Title: Protein changes after six days of differentiation of primary rat oligodendrocyte precursor cells

Oligodendrocyte precursor cells isolated from neonatal rat cortex were expanded with PDGF and bFGF. They were then induced to become myelinating oligodendrocytes with thyroid hormone (T3) and CNTF. Cells after six days in differentiation medium are compared with cells harvested at the switch.

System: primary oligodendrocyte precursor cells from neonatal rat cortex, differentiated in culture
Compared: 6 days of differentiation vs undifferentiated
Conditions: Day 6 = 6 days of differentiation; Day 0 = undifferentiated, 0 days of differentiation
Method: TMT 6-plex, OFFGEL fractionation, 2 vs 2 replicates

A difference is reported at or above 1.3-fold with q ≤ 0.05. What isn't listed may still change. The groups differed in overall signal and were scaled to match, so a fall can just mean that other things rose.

Of 2490 proteins compared, 68 were higher and 45 lower in “Day 6” than in “Day 0”.

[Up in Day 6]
Mgll – Monoglyceride lipase [Q8R431]  7.4-fold, 2/2 agree
Slc2a1 – Solute carrier family 2, facilitated glucose transporter member 1 [P11167]  7.2-fold, 2/2 agree
Htra1 – Serine protease HTRA1 [Q9QZK5]  6.1-fold, 2/2 agree
Glul – Glutamine synthetase [P09606]  5.2-fold, 2/2 agree
Erbb2ip – Protein Erbb2ip [M0R9T2]  4.1-fold, 2/2 agree
Rras2 – Protein Rras2 [Q5BJU0]  4.1-fold, 2/2 agree
Atp11a – Phospholipid-transporting ATPase [D4A7K5]  3.9-fold, 2/2 agree
Slc26a2 – Sulfate transporter [O70531]  3.9-fold, 2/2 agree
Eno2 – Gamma-enolase [P07323]  3.5-fold, 2/2 agree
Cd9 – CD9 antigen [P40241]  3.5-fold, 2/2 agree
Mtarc2 – Mitochondrial amidoxime reducing component 2 [O88994]  3.3-fold, 2/2 agree
Fabp5 – Fatty acid-binding protein 5 [P55053]  3.1-fold, 2/2 agree
Pfkl – ATP-dependent 6-phosphofructokinase, liver type [P30835]  3.1-fold, 2/2 agree
Hspa2 – Heat shock-related 70 kDa protein 2 [P14659]  3.1-fold, 2/2 agree
Ampd3 – AMP deaminase 3 [O09178]  3-fold, 2/2 agree
Gjc3 – Gap junction protein [F1LPT0]  2.9-fold, 2/2 agree
Plp1 – Myelin proteolipid protein [P60203]  2.8-fold, 2/2 agree
Tppp – Tubulin polymerization-promoting protein [D3ZQL7]  2.7-fold, 2/2 agree
Plin2 – Perilipin [Q5U2U5]  2.7-fold, 2/2 agree
Ca8 – Carbonic anhydrase-related protein [Q5PPN4]  2.6-fold, 2/2 agree
Sirt2 – NAD-dependent protein deacetylase sirtuin-2 [Q5RJQ4]  2.6-fold, 2/2 agree
Tubb3 – Tubulin beta-3 chain [Q4QRB4]  2.6-fold, 2/2 agree
Ldha – L-lactate dehydrogenase A chain [P04642]  2.6-fold, 2/2 agree
Dpy19l1 – Protein C-mannosyl-transferase DPY19L1 [D4AD75]  2.5-fold, 2/2 agree
Kcnj10 – ATP-sensitive inward rectifier potassium channel 10 [P49655]  2.5-fold, 2/2 agree
Crym – Ketimine reductase mu-crystallin [Q9QYU4]  2.5-fold, 2/2 agree
Edil3 – Protein Edil3 [F1M6P8]  2.4-fold, 2/2 agree
Slc44a1 – Choline transporter-like protein 1 [Q8VII6]  2.4-fold, 2/2 agree
Gca – Grancalcin (Predicted) [D3ZYI0]  2.4-fold, 2/2 agree
Abhd12 – Lysophosphatidylserine lipase ABHD12 [Q6AYT7]  2.3-fold, 2/2 agree
Fmnl2 – Protein Fmnl2 [M0R655]  2.3-fold, 2/2 agree
Enpp6 – Glycerophosphocholine cholinephosphodiesterase ENPP6 [B0BND0]  2.3-fold, 2/2 agree
Cnp – 2',3'-cyclic-nucleotide 3'-phosphodiesterase [P13233]  2.3-fold, 2/2 agree
Fam177a1 – Protein Fam177a1 [D3ZIM7]  2.3-fold, 2/2 agree
Ero1a – ERO1-like protein alpha [Q8R4A1]  2.2-fold, 2/2 agree
Adamts4 – A disintegrin and metalloproteinase with thrombospondin motifs 4 [Q9ESP7]  2.2-fold, 2/2 agree
Kdsr – Follicular lymphoma variant translocation 1 (Predicted), isoform CRA_a [D3Z9P1]  2.2-fold, 2/2 agree
Dpysl4 – Dihydropyrimidinase-related protein 4 [Q62951]  2.2-fold, 2/2 agree
Bsg – Basigin [P26453]  2.2-fold, 2/2 agree
Endod1 – Protein Endod1 [D3ZIP8]  2.1-fold, 2/2 agree
Dynll2 – Dynein light chain 2, cytoplasmic [Q78P75]  2.1-fold, 2/2 agree
Dip2b – Protein Dip2b [M0R4K7]  2.1-fold, 2/2 agree
Me1 – NADP-dependent malic enzyme [P13697]  2.1-fold, 2/2 agree
Mvp – Major vault protein [Q62667]  2.1-fold, 2/2 agree
Vwa5a – von Willebrand factor A domain-containing protein 5A [Q75WE7]  2.1-fold, 2/2 agree
Q6S3A0 – Plectin 6  2-fold, 2/2 agree
Mbp – Myelin basic protein [P02688]  2-fold, 2/2 agree
Phyhipl – Phytanoyl-CoA hydroxylase-interacting protein-like [Q6AYN4]  2-fold, 2/2 agree
Srcin1 – SRC kinase signaling inhibitor 1 [Q9QXY2]  2-fold, 2/2 agree
Agpat4 – 1-acyl-sn-glycerol-3-phosphate acyltransferase delta [Q924S1]  2-fold, 2/2 agree
Aldoa – Fructose-bisphosphate aldolase A [P05065]  1.9-fold, 2/2 agree
Gfap – Glial fibrillary acidic protein [P47819]  1.9-fold, 2/2 agree
Mapk3 – Mitogen-activated protein kinase 3 [P21708]  1.9-fold, 2/2 agree
Pgk1 – Phosphoglycerate kinase 1 [P16617]  1.9-fold, 2/2 agree
Idh1 – Isocitrate dehydrogenase [NADP] cytoplasmic [P41562]  1.9-fold, 2/2 agree
Pea15 – Astrocytic phosphoprotein PEA-15 [Q5U318]  1.9-fold, 2/2 agree
Scarb2 – Lysosome membrane protein 2 [P27615]  1.9-fold, 2/2 agree
Rap1gds1 – Protein Rap1gds1 [F1M7Y3]  1.8-fold, 2/2 agree
Pura – Transcriptional activator protein Pur-alpha [P86252]  1.8-fold, 2/2 agree
Gng12 – Guanine nucleotide-binding protein subunit gamma [G3V6P8]  1.8-fold, 2/2 agree
Gapdh – Glyceraldehyde-3-phosphate dehydrogenase [P04797]  1.8-fold, 2/2 agree
Eprs1 – Bifunctional glutamate/proline--tRNA ligase [Q6TXE9]  1.7-fold, 2/2 agree
RGD1563349 – Endosome-lysosome associated apoptosis and autophagy regulator family member 2 [F1M4B6]  1.7-fold, 2/2 agree
Akr1a1 – Aldo-keto reductase family 1 member A1 [P51635]  1.7-fold, 2/2 agree
Vdac1 – Non-selective voltage-gated ion channel VDAC1 [Q9Z2L0]  1.7-fold, 2/2 agree
Dlg1 – Disks large homolog 1 [Q62696]  1.7-fold, 2/2 agree
Bin1 – Myc box-dependent-interacting protein 1 [O08839]  1.6-fold, 2/2 agree
Tpi1 – Triosephosphate isomerase [P48500]  1.6-fold, 2/2 agree

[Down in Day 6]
Dnmt1 – DNA (cytosine-5)-methyltransferase 1 [Q9Z330]  5.8-fold, 2/2 agree
Rlbp1 – Protein Rlbp1 [D3Z956]  3.8-fold, 2/2 agree
Ina – Alpha-internexin [P23565]  3.7-fold, 2/2 agree
Mcm4 – Protein Mcm4 [G3V681]  3.3-fold, 2/2 agree
Mcm7 – DNA helicase [Q1PS21]  3.3-fold, 2/2 agree
Hmgb2 – High mobility group protein B2 [P52925]  3.1-fold, 2/2 agree
Mcm3 – DNA helicase [D3ZFP4]  3-fold, 2/2 agree
Pcna – Proliferating cell nuclear antigen [P04961]  2.8-fold, 2/2 agree
Rpa1 – Replication protein A subunit [Q7TP21]  2.7-fold, 2/2 agree
Hmgn2 – Non-histone chromosomal protein HMG-17 [P18437]  2.5-fold, 2/2 agree
Pcsk1n – ProSAAS [Q9QXU9]  2.4-fold, 2/2 agree
Cbx5 – Cbx5 protein [B2RYU7]  2.4-fold, 2/2 agree
Tmpo – Lamina-associated polypeptide 2, isoform beta [Q62733]  2.4-fold, 2/2 agree
Nasp – Nuclear autoantigenic sperm protein [Q66HD3]  2.4-fold, 2/2 agree
Mad2l1 – MAD2 (Mitotic arrest deficient, homolog)-like 1 (Yeast) (Predicted), isoform CRA_a [D4ACM2]  2.4-fold, 2/2 agree
Tma7 – Uncharacterized protein [F1M6L8]  2.3-fold, 2/2 agree
LOC100360260 – Chromobox homolog 3 (HP1 gamma homolog, Drosophila) [Q5RJK5]  2.3-fold, 2/2 agree
Anxa3 – Annexin A3 [P14669]  2.2-fold, 2/2 agree
Numa1 – Protein Numa1 [F1LW91]  2.1-fold, 2/2 agree
Mcm5 – DNA helicase [B2GUX3]  2.1-fold, 2/2 agree
Mta1 – Metastasis-associated protein MTA1 [Q62599]  2-fold, 2/2 agree
Lmnb1 – Lamin-B1 [P70615]  2-fold, 2/2 agree
Pdlim5 – PDZ and LIM domain protein 5 [Q62920]  1.9-fold, 2/2 agree
Dhfr – Dihydrofolate reductase [Q920D2]  1.9-fold, 2/2 agree
Uchl1 – Ubiquitin carboxyl-terminal hydrolase isozyme L1 [Q00981]  1.9-fold, 2/2 agree
Hnrnpa0 – Protein Hnrnpa0 [F1M3H8]  1.9-fold, 2/2 agree
Camk2b – Calcium/calmodulin-dependent protein kinase type II subunit beta [P08413]  1.9-fold, 2/2 agree
Dbn1 – Drebrin [Q07266]  1.9-fold, 2/2 agree
Rbmx – RNA-binding motif protein, X chromosome [Q4V898]  1.8-fold, 2/2 agree
Trim28 – Transcription intermediary factor 1-beta [O08629]  1.8-fold, 2/2 agree
Set – Protein SET [Q63945]  1.8-fold, 2/2 agree
Rbbp4 – Protein Rbbp4 [D4A250]  1.8-fold, 2/2 agree
Map2 – Microtubule-associated protein 2 [P15146]  1.7-fold, 2/2 agree
Myef2 – Protein Myef2 [D4AEI5]  1.7-fold, 2/2 agree
Ndufa4 – Ndufa4 protein [B2RZD6]  1.7-fold, 2/2 agree
Smc1a – Structural maintenance of chromosomes protein 1A [Q9Z1M9]  1.7-fold, 2/2 agree
Myh10 – Myosin-10 [Q9JLT0]  1.7-fold, 2/2 agree
Hip1 – Huntingtin interacting protein 1, isoform CRA_a [G3V8Y8]  1.7-fold, 2/2 agree
Myh9 – Myosin-9 [Q62812]  1.6-fold, 2/2 agree
Caprin1 – Caprin-1 [Q5M9G3]  1.6-fold, 2/2 agree
Hnrnpu – Heterogeneous nuclear ribonucleoprotein U [Q6IMY8]  1.6-fold, 2/2 agree
Hmgcs1 – Hydroxymethylglutaryl-CoA synthase, cytoplasmic [P17425]  1.6-fold, 2/2 agree
Nono – Non-POU domain-containing octamer-binding protein [Q5FVM4]  1.6-fold, 2/2 agree
Rbmxrtl/Rbmxl1 – RNA-binding motif protein, X chromosome retrogene-like [P84586]  1.6-fold, 2/2 agree
Sfpq – Splicing factor proline/glutamine rich (Polypyrimidine tract binding protein associated) [Q4KM71]  1.5-fold, 2/2 agree

Oligodendrocyte maturation proteins are higher after differentiation: myelin proteolipid protein, connexin-29 (Gjc3), TPPP, sirtuin-2, Kir4.1 (Kcnj10) and CD9. DNA replication proteins (MCM3/4/5/7, PCNA, RPA1) and the maintenance methyltransferase DNMT1 are lower as the cells stop dividing. GFAP also rises, so astrocytes in the culture may contribute to some changes.